## ribA (GTP cyclohydrolase-2) in Pseudomonas aeruginosa [Q9HWY1]

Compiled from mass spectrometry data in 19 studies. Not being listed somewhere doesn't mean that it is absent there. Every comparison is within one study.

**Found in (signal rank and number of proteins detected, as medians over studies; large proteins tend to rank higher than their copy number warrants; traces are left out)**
- cultured cells (Pseudomonas aeruginosa with Pseudomonas phage phiKZ) [rank 590 of 3000 (2 studies, 520 to 660)]
- cultured cells (Pseudomonas aeruginosa with Pseudomonas phage WCHPA-P1) [rank 790 of 3400 (1 study)]
- cultured cells [rank 1100 of 2800 (15 studies, middle half 760 to 1300)]
- intracellular in epithelial cells (Pseudomonas aeruginosa with Homo sapiens) [rank 1600 of 4200 (1 study)]

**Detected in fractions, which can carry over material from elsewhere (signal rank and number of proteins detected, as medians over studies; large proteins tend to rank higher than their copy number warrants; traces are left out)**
- cultured cells, soluble fraction [rank 610 of 2200 (1 study)]

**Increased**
- nutrient-replete growth vs 48 h nitrogen starvation — Pseudomonas aeruginosa UCBPP-PA14 cells in MOPS minimal medium — 2.3× (n=4)
- 3 h vs 1 h of growth — Pseudomonas aeruginosa PA14 liquid cultures — 1.6× (n=4)

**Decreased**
- 10 µM calprotectin vs untreated — Pseudomonas aeruginosa PA14 cells grown in metal-replete chemically defined medium — 1.5× (n=5)